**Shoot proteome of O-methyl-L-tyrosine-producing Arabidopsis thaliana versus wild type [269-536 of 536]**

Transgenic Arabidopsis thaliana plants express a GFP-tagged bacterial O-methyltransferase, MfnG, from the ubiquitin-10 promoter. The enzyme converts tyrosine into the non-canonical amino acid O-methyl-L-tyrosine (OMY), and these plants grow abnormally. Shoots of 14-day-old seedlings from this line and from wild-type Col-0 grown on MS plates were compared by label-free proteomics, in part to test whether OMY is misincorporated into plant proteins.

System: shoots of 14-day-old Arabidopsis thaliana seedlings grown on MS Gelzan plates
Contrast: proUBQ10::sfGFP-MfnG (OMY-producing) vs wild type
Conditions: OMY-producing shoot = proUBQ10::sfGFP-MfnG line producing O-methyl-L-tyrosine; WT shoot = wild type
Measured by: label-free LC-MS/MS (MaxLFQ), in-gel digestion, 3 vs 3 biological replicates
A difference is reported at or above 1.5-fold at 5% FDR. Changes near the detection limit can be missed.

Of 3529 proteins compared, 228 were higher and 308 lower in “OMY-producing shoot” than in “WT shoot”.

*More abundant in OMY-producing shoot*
symbol	protein_name	fold_change	same_direction_in
SOT16	Cytosolic sulfotransferase 16	1.7×	3/3
NIH	DExH-box ATP-dependent RNA helicase DExH2	1.7×	3/3
GSTU17	Glutathione S-transferase U17	1.7×	3/3
IBR3	Probable acyl-CoA dehydrogenase IBR3	1.7×	3/3
NUCL1	Nucleolin 1	1.7×	3/3
Sec.		1.7×	3/3
NOP2C	rRNA (cytosine-C(5))-methyltransferase NOP2C	1.7×	3/3
At1g77840	Probable eukaryotic translation initiation factor 5-2	1.7×	3/3
APA1	Aspartic proteinase A1	1.7×	3/3
RH50	DEAD-box ATP-dependent RNA helicase 50	1.7×	3/3
CAT3	Catalase-3	1.7×	3/3
MDAR2	Monodehydroascorbate reductase 2	1.7×	3/3
At5g61240	Cf-5 disease resistance protein-like	1.7×	3/3
PYD1	Dihydropyrimidine dehydrogenase (NADP(+)), chloroplastic	1.7×	3/3
NOP56	homolog of nucleolar protein NOP56	1.7×	3/3
GSTF10	Glutathione S-transferase F10	1.7×	3/3
emb2742	CTP synthase 2, embryo defective 2742	1.7×	3/3
OMR1	Threonine dehydratase biosynthetic, chloroplastic	1.7×	3/3
At1g09620	Leucine--tRNA ligase, cytoplasmic	1.7×	3/3
ALAAT1	Alanine aminotransferase 1, mitochondrial	1.7×	3/3
NOA1	NO-associated protein 1, chloroplastic/mitochondrial	1.7×	3/3
CYP71B7	Cytochrome P450 71B7	1.7×	3/3
MS2	5-methyltetrahydropteroyltriglutamate--homocysteine methyltransferase 2	1.7×	3/3
UGT86A1	UDP-glycosyltransferase 86A1	1.6×	3/3
DJ1A	Protein DJ-1 homolog A	1.6×	3/3
CRT2	Calreticulin-2	1.6×	3/3
RH26	DEAD-box ATP-dependent RNA helicase 26	1.6×	3/3
At2g31390	Probable fructokinase-1	1.6×	3/3
GAUT1	Polygalacturonate 4-alpha-galacturonosyltransferase	1.6×	3/3
At1g06900	Nardilysin-like	1.6×	3/3
KPNB1	Importin subunit beta-1	1.6×	3/3
NSN1	Guanine nucleotide-binding protein-like NSN1	1.6×	3/3
PUMP1	Mitochondrial uncoupling protein 1	1.6×	3/3
ML3	MD-2-related lipid-recognition protein 3	1.6×	3/3
ADNT1	Mitochondrial adenine nucleotide transporter ADNT1	1.6×	3/3
At1g06650	1-aminocyclopropane-1-carboxylate oxidase homolog 3	1.6×	3/3
UGT74F2	UDP-glycosyltransferase 74F2	1.6×	3/3
GH3.15	Indole-3-acetic acid-amido synthetase GH3.15	1.6×	3/3
RPL30B	Large ribosomal subunit protein eL30y	1.6×	3/3
IMPA2	Importin subunit alpha-2	1.6×	3/3
G6PD2	Glucose-6-phosphate 1-dehydrogenase 2, chloroplastic	1.6×	3/3
NADP-ME4	NADP-dependent malic enzyme 4, chloroplastic	1.6×	3/3
CSE	Caffeoylshikimate esterase	1.6×	3/3
EMB3004	Bifunctional 3-dehydroquinate dehydratase/shikimate dehydrogenase, chloroplastic	1.6×	3/3
TSBtype2	tryptophan synthase beta type 2	1.6×	3/3
At4g28450	DDB1- and CUL4-associated factor 13	1.6×	3/3
GDH2	Glutamate dehydrogenase 2	1.6×	3/3
PRS1	Ribose-phosphate pyrophosphokinase 1, chloroplastic	1.6×	3/3
At1g02080	Uncharacterized protein At1g02080	1.6×	3/3
MIK2	MDIS1-interacting receptor like kinase 2	1.6×	3/3
RH53	DEAD-box ATP-dependent RNA helicase 53, mitochondrial	1.6×	3/3
MOS14	Transportin MOS14	1.6×	3/3
ERF1-2	Eukaryotic peptide chain release factor subunit 1-2	1.6×	3/3
At1g06550	3-hydroxyisobutyryl-CoA hydrolase-like protein 5	1.6×	3/3
PCK1	Phosphoenolpyruvate carboxykinase (ATP) 1	1.6×	3/3
LA1	La protein 1	1.6×	3/3
SDP	S1 domain-containing RBP	1.6×	3/3
CSY4	Citrate synthase 4, mitochondrial	1.6×	3/3
ECA4	Calcium-transporting ATPase 4, endoplasmic reticulum-type	1.6×	3/3
CESA6	Cellulose synthase A catalytic subunit 6 [UDP-forming]	1.6×	3/3
RPL19C	Large ribosomal subunit protein eL19y	1.6×	3/3
TKL-2	Transketolase-2, chloroplastic	1.6×	3/3
DYW7	Pentatricopeptide repeat-containing protein At1g19720	1.6×	3/3
DRP2A	Dynamin-2A	1.5×	3/3
ASP1	Aspartate aminotransferase, mitochondrial	1.5×	3/3
At1g29470	Probable methyltransferase PMT24	1.5×	3/3
DHS1	Phospho-2-dehydro-3-deoxyheptonate aldolase 1, chloroplastic	1.5×	3/3
IPMS1	2-isopropylmalate synthase 1, chloroplastic	1.5×	3/3
XBCP3	xylem bark cysteine peptidase 3	1.5×	3/3
GAUT8	Galacturonosyltransferase 8	1.5×	3/3
At1g09640	Probable elongation factor 1-gamma 1	1.5×	3/3
AAE3	Oxalate--CoA ligase	1.5×	3/3
DELTA-OAT	Ornithine aminotransferase, mitochondrial	1.5×	3/3
SHM4	Serine hydroxymethyltransferase 4	1.5×	3/3
At1g50140	P-loop containing nucleoside triphosphate hydrolases superfamily protein	1.5×	3/3
FIB2	rRNA 2'-O-methyltransferase fibrillarin 2	1.5×	3/3
NOP5-2	Probable nucleolar protein 5-2	1.5×	3/3
UGT74D1	UDP-glycosyltransferase 74D1	1.5×	3/3
PPDK	Pyruvate, phosphate dikinase 1, chloroplastic	1.5×	3/3
ANN2	Annexin D2	1.5×	3/3
At1g23190	Probable phosphoglucomutase, cytoplasmic 1	1.5×	3/3
RPN3A	26S proteasome non-ATPase regulatory subunit 3 homolog A	1.5×	3/3
RPL6A	Large ribosomal subunit protein eL6z	1.5×	3/3
KTI12	Protein KTI12 homolog	1.5×	3/3
At1g16350	Inosine-5'-monophosphate dehydrogenase 2	1.5×	3/3
RPL4D	Large ribosomal subunit protein uL4y	1.5×	3/3
SDH1-1	Succinate dehydrogenase [ubiquinone] flavoprotein subunit 1, mitochondrial	1.5×	3/3
At3g51000	soluble epoxide hydrolase	1.5×	3/3
RPS3C	Small ribosomal subunit protein uS3x	1.5×	3/3
CSY2	Citrate synthase 2, peroxisomal	1.5×	3/3
At4g35850	Pentatricopeptide repeat-containing protein At4g35850, mitochondrial	1.5×	3/3
At1g33600	Leucine-rich repeat (LRR) family protein	1.5×	3/3
GER2	Putative GDP-L-fucose synthase 2	1.5×	3/3
RPS10C	Small ribosomal subunit protein eS10x	1.5×	3/3

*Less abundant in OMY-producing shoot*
gene	protein_name	fold_change	same_direction_in
At1g03680	Thioredoxin M1, chloroplastic	1.9×	3/3
PGDH3	D-3-phosphoglycerate dehydrogenase 3, chloroplastic	1.9×	3/3
CENH3	Histone H3-like centromeric protein CENH3	1.9×	3/3
FKBP16-3	Peptidyl-prolyl cis-trans isomerase FKBP16-3, chloroplastic	1.9×	3/3
CLC-A	Chloride channel protein CLC-a	1.9×	3/3
LHCB4.1	Chlorophyll a-b binding protein CP29.1, chloroplastic	1.9×	3/3
At1g01080	RNA-binding (RRM/RBD/RNP motifs) family protein	1.9×	3/3
PIP2-1	Aquaporin PIP2-1	1.9×	3/3
AHA11	ATPase 11, plasma membrane-type	1.9×	3/3
RABF1	Ras-related protein RABF1	1.9×	3/3
At3g15360	Thioredoxin M4, chloroplastic	1.9×	3/3
PSB33	PhotoSystem B protein 33, Light-harvesting-like 8	1.9×	3/3
IPK	Isopentenyl phosphate kinase	1.9×	2/2
STN7	Serine/threonine-protein kinase STN7, chloroplastic	1.9×	3/3
RIBA3	Monofunctional riboflavin biosynthesis protein RIBA 3, chloroplastic	1.9×	3/3
BCA1	Beta carbonic anhydrase 1, chloroplastic	1.8×	3/3
At4g01883	Coenzyme Q-binding protein COQ10 START domain-containing protein	1.8×	2/2
HCF136	Photosystem II stability/assembly factor HCF136, chloroplastic	1.8×	3/3
DGR2	Protein DUF642 L-GALACTONO-1,4-LACTONE-RESPONSIVE GENE 2	1.8×	3/3
At1g64430	AT1G64430 protein	1.8×	3/3
At1g28140	F3H9.20 protein	1.8×	3/3
CAD7	Cinnamyl alcohol dehydrogenase 7	1.8×	3/3
PIN3	Auxin efflux carrier component 3	1.8×	3/3
PER32	Peroxidase 32	1.8×	3/3
CSP41A	Chloroplast stem-loop binding protein of 41 kDa a, chloroplastic	1.8×	3/3
ISPD	2-C-methyl-D-erythritol 4-phosphate cytidylyltransferase, chloroplastic	1.8×	3/3
ZEP	Zeaxanthin epoxidase, chloroplastic	1.8×	3/3
CAB3	LIGHT HARVESTING CHLOROPHYLL A/B BINDING PROTEIN 1.2, chlorophyll A/B binding protein 3	1.8×	3/3
At5g62840	Phosphoglycerate mutase family protein	1.8×	3/3
At2g26340	Expressed protein	1.8×	2/2
PIRL4	Plant intracellular Ras-group-related LRR protein 4	1.8×	3/3
sks9	SKU5 similar 9	1.8×	3/3
At1g54780	UPF0603 protein At1g54780, chloroplastic	1.8×	3/3
At5g62140	Uncharacterized protein At5g62140	1.8×	3/3
YCF37	homolog of Synechocystis YCF37	1.8×	3/3
At3g63260	non-specific serine/threonine protein kinase	1.8×	3/3
At5g11330	FAD-binding domain-containing protein	1.8×	3/3
PIP1-1	Aquaporin PIP1-1	1.8×	3/3
CDSP32	Thioredoxin-like protein CDSP32, chloroplastic	1.8×	3/3
LSF2	Phosphoglucan phosphatase LSF2, chloroplastic	1.8×	3/3
At1g66130	NAD(P)-binding Rossmann-fold superfamily protein	1.8×	2/2
LPA3	Protein LPA3	1.8×	3/3
At4g39970	Haloacid dehalogenase-like hydrolase domain-containing protein At4g39970	1.8×	3/3
SAE1B	SUMO-activating enzyme 1B	1.8×	3/3
CYS4	Cysteine proteinase inhibitor 4	1.8×	3/3
At3g08930	LIMR family protein At3g08930	1.8×	3/3
RBCS-3B	Ribulose bisphosphate carboxylase small subunit 3B, chloroplastic	1.8×	3/3
At3g50270	HXXXD-type acyl-transferase family protein	1.7×	3/3
TUBA1	Tubulin alpha-1 chain	1.7×	3/3
PLC2	Phosphoinositide phospholipase C 2	1.7×	3/3
OSCA3.1	Hyperosmolality-gated Ca2+ permeable channel 3.1	1.7×	3/3
CBBY	CBBY-like protein	1.7×	3/3
At1g21670	(thale cress) hypothetical protein	1.7×	3/3
TRXM2	Thioredoxin M2, chloroplastic	1.7×	3/3
At2g44230	At2g44230/F4I1.4	1.7×	3/3
MET1	Protein MET1, chloroplastic	1.7×	3/3
DEGP1	Protease Do-like 1, chloroplastic	1.7×	3/3
CP24	light harvesting complex photosystem II subunit 6	1.7×	3/3
LLP	Lectin-like protein	1.7×	3/3
PAO	Pheophorbide a oxygenase, chloroplastic	1.7×	3/3
PU1	Pullulanase 1, chloroplastic	1.7×	3/3
KEA1	K(+) efflux antiporter 1, chloroplastic	1.7×	3/3
At1g29700	(thale cress) hypothetical protein	1.7×	3/3
At1g70820	phosphoglucomutase (alpha-D-glucose-1,6-bisphosphate-dependent)	1.7×	3/3
At5g45170	Haloacid dehalogenase-like hydrolase (HAD) superfamily protein	1.7×	3/3
CYFBP	Fructose-1,6-bisphosphatase, cytosolic	1.7×	3/3
CYP20-3	Peptidyl-prolyl cis-trans isomerase CYP20-3, chloroplastic	1.7×	3/3
CHL	Chloroplastic lipocalin	1.7×	3/3
At4g15930	Dynein light chain	1.7×	3/3
PAP6	Plastid-lipid-associated protein 6, chloroplastic	1.7×	3/3
FDM1	Factor of DNA methylation 1	1.7×	2/2
TL29	Thylakoid lumenal 29 kDa protein, chloroplastic	1.7×	3/3
At4g27700	Rhodanese-like domain-containing protein 14, chloroplastic	1.7×	3/3
IMPL1	Phosphatase IMPL1, chloroplastic	1.7×	3/3
BSD2	Protein BUNDLE SHEATH DEFECTIVE 2, chloroplastic	1.7×	3/3
ARP7	Actin-related protein 7	1.7×	3/3
FKBP18	Peptidyl-prolyl cis-trans isomerase FKBP18, chloroplastic	1.7×	3/3
TL20.3	Thylakoid lumenal protein TL20.3, chloroplastic	1.7×	3/3
BCA5	Beta carbonic anhydrase 5, chloroplastic	1.7×	3/3
At5g56590	Glucan endo-1,3-beta-glucosidase 13	1.7×	3/3
FTSH1	ATP-dependent zinc metalloprotease FTSH 1, chloroplastic	1.7×	3/3
PAP12	Probable plastid-lipid-associated protein 12, chloroplastic	1.7×	3/3
CPK21	Calcium-dependent protein kinase 21	1.7×	3/3
LFNR1	Ferredoxin--NADP reductase, leaf isozyme 1, chloroplastic	1.7×	3/3
At3g09580	(thale cress) hypothetical protein	1.7×	3/3
psbA	Photosystem II protein D1	1.7×	3/3
BFA1	BIOGENESIS FACTOR REQUIRED FOR ATP SYNTHASE 1	1.7×	3/3
PSAL	Photosystem I reaction center subunit XI, chloroplastic	1.7×	3/3
BGAL6	Beta-galactosidase 6	1.7×	3/3
STN8	Serine/threonine-protein kinase STN8, chloroplastic	1.7×	3/3
AGT1	Serine--glyoxylate aminotransferase	1.7×	3/3
LQY1	Protein disulfide-isomerase LQY1, chloroplastic	1.7×	2/2
ROQH	Relaxation of qH	1.7×	3/3
At1g19110	Inter-alpha-trypsin inhibitor heavy chain-like protein	1.7×	3/3
PAP4	Probable plastid-lipid-associated protein 4, chloroplastic	1.7×	3/3
ABCC14	ABC transporter C family member 14	1.7×	3/3
CTPA2	Carboxyl-terminal-processing peptidase 2, chloroplastic	1.7×	3/3
MCCA	Methylcrotonoyl-CoA carboxylase subunit alpha, mitochondrial	1.7×	3/3
At4g05090	Putative 3'(2'),5'-bisphosphate nucleotidase, mitochondrial	1.7×	3/3
TTM3	Triphosphate tunnel metalloenzyme 3	1.7×	3/3
CSP3	Cold shock domain-containing protein 3	1.7×	3/3
At5g23250	Succinate--CoA ligase [ADP-forming] subunit alpha-2, mitochondrial	1.7×	3/3
GER3	Germin-like protein subfamily 3 member 3	1.7×	3/3
atpE	ATP synthase epsilon chain, chloroplastic	1.6×	3/3
At4g28706	PfkB-like carbohydrate kinase family protein	1.6×	3/3
At1g73110	Ribulose bisphosphate carboxylase/oxygenase activase, chloroplastic	1.6×	3/3
TIC62	Protein TIC 62, chloroplastic	1.6×	3/3
CLD1	CHLOROPHYLL DEPHYTYLASE1	1.6×	3/3
At3g01660	At3g01660	1.6×	3/3
At4g30310	FGGY carbohydrate kinase domain-containing protein	1.6×	3/3
EXO	Protein EXORDIUM	1.6×	3/3
At3g11930	UspA domain-containing protein	1.6×	3/3
SCPL8	Serine carboxypeptidase-like 8	1.6×	3/3
At5g53140	Probable protein phosphatase 2C 76	1.6×	3/3
At5g16810	Protein kinase domain-containing protein	1.6×	3/3
ASD1	Alpha-L-arabinofuranosidase 1	1.6×	3/3
LHCB5	Chlorophyll a-b binding protein CP26, chloroplastic	1.6×	3/3
LIP2	Octanoyltransferase LIP2, mitochondrial	1.6×	3/3
PMI1	Protein PLASTID MOVEMENT IMPAIRED 1	1.6×	3/3
At1g78140	Uncharacterized methyltransferase At1g78140, chloroplastic	1.6×	3/3
TGG1	Myrosinase 1	1.6×	3/3
At3g05625	At3g05625	1.6×	3/3
VTE1	Tocopherol cyclase, chloroplastic	1.6×	3/3
CXE7	Probable carboxylesterase 7	1.6×	3/3
TOPP8	Serine/threonine-protein phosphatase PP1 isozyme 8	1.6×	3/3
SIF3	stress induced factor 3	1.6×	3/3
RIQ2		1.6×	3/3
PIP	Proline iminopeptidase	1.6×	3/3
atpF	ATP synthase subunit b, chloroplastic	1.6×	3/3
LHCA6	Photosystem I chlorophyll a/b-binding protein 6, chloroplastic	1.6×	3/3
PNSL5	Photosynthetic NDH subunit of lumenal location 5, chloroplastic	1.6×	3/3
STIC2	Nucleoid-associated protein At2g24020, chloroplastic	1.6×	3/3
LHCB3	Chlorophyll a-b binding protein 3, chloroplastic	1.6×	3/3
RPS21B	Small ribosomal subunit protein eS21z	1.6×	3/3
At4g23730	glucose-6-phosphate 1-epimerase	1.6×	3/3
At4g24090	Uncharacterized protein AT4g24090	1.6×	3/3
P5CSA	Delta-1-pyrroline-5-carboxylate synthase A	1.6×	3/3
CYP28	Peptidyl-prolyl cis-trans isomerase CYP28, chloroplastic	1.6×	3/3
ACA8	Calcium-transporting ATPase 8, plasma membrane-type	1.6×	3/3
At2g41040	Uncharacterized methyltransferase At2g41040, chloroplastic	1.6×	3/3
PHOT1	Phototropin-1	1.6×	3/3
CFBP1	Fructose-1,6-bisphosphatase 1, chloroplastic	1.6×	3/3
GLYK	D-glycerate 3-kinase, chloroplastic	1.6×	3/3
At3g59780	Rhodanese/Cell cycle control phosphatase superfamily protein	1.6×	3/3
FKBP20-2	Peptidyl-prolyl cis-trans isomerase FKBP20-2, chloroplastic	1.6×	3/3
At3g55800	Sedoheptulose-1,7-bisphosphatase, chloroplastic	1.6×	3/3
At5g27390	PsbP C-terminal domain-containing protein	1.6×	3/3
PMDH2	Malate dehydrogenase 2, peroxisomal	1.6×	3/3
At2g35410	Putative chloroplast RNA binding protein	1.6×	3/3
HHL1	Protein HHL1, chloroplastic	1.6×	3/3
STR9	Rhodanese-like domain-containing protein 9, chloroplastic	1.6×	3/3
TDX	TPR repeat-containing thioredoxin TDX	1.6×	3/3
At2g43180	Phosphoenolpyruvate carboxylase family protein	1.5×	3/3
ARL8B	ADP-ribosylation factor-like protein 8b	1.5×	3/3
OEP161	Outer envelope pore protein 16-1, chloroplastic	1.5×	3/3
At3g20680	(thale cress) hypothetical protein	1.5×	3/3
BAS1	2-Cys peroxiredoxin BAS1, chloroplastic	1.5×	3/3
PPD1	PsbP domain-containing protein 1, chloroplastic	1.5×	3/3
At4g20840	Berberine bridge enzyme-like 21	1.5×	3/3
PAP8	Probable plastid-lipid-associated protein 8, chloroplastic	1.5×	3/3
At5g13980	Probable alpha-mannosidase At5g13980	1.5×	3/3
atpA	ATP synthase subunit alpha, chloroplastic	1.5×	3/3
At5g06290	2-Cys peroxiredoxin BAS1-like, chloroplastic	1.5×	3/3
NLP2	Deaminated glutathione amidase, chloroplastic/cytosolic	1.5×	3/3
DXR	1-deoxy-D-xylulose 5-phosphate reductoisomerase, chloroplastic	1.5×	3/3
RABB1B	Ras-related protein RABB1b	1.5×	3/3
GLU1	Ferredoxin-dependent glutamate synthase 1, chloroplastic/mitochondrial	1.5×	3/3
CURT1A	Protein CURVATURE THYLAKOID 1A, chloroplastic	1.5×	3/3
RABG3C	Ras-related protein RABG3c	1.5×	3/3
At1g77060	Carboxyvinyl-carboxyphosphonate phosphorylmutase, chloroplastic	1.5×	3/3
GAPA1	Glyceraldehyde-3-phosphate dehydrogenase GAPA1, chloroplastic	1.5×	3/3
PORC	Protochlorophyllide reductase C, chloroplastic	1.5×	3/3
At5g16400	Thioredoxin F2, chloroplastic	1.5×	3/3
NHL3	NDR1/HIN1-like protein 3	1.5×	3/3